## At5g11240 (transducin family protein / WD-40 repeat family protein), Arabidopsis thaliana

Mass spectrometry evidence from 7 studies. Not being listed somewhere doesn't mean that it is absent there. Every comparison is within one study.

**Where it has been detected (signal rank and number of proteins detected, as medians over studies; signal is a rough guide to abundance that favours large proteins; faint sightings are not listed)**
  embryo  #1300 of 1900 (1 study)
  cell suspension culture  #2100 of 4800 (1 study)

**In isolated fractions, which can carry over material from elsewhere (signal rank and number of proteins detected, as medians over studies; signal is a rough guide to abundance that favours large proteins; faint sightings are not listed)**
  cultured cells, clathrin-coated vesicles  #680 of 3400 (1 study)
  root, plasma membrane  #1400 of 4800 (1 study)

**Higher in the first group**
  Arabidopsis thaliana suspension cell cultures | phosphate vs phosphate-starved | 2.2x (n=4)

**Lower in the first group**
  Arabidopsis thaliana cell suspension cultures | light-grown vs dark-grown | 2x (n=4)
  Arabidopsis thaliana Col-0 plants | nitrogen starvation vs control with nitrogen | 3.5x (n=4)
  Arabidopsis thaliana plants | nitrogen starvation vs control with nitrogen, in atg5 knockout | 3.4x (n=4)
  Arabidopsis thaliana plants | nitrogen starvation vs control with nitrogen, in atg7 knockout | 3.7x (n=4)
  Arabidopsis thaliana plants | nitrogen starvation vs control with nitrogen, in atg8 nine-gene mutant | 14x (n=4)

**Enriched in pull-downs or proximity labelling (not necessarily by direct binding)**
  anti-FLAG immunoprecipitates from crosslinked nuclei of Arabidopsis thaliana seedlings | VRN1-FLAG line #37 IP vs IP in wild type without the transgene | 5.3x (n=2)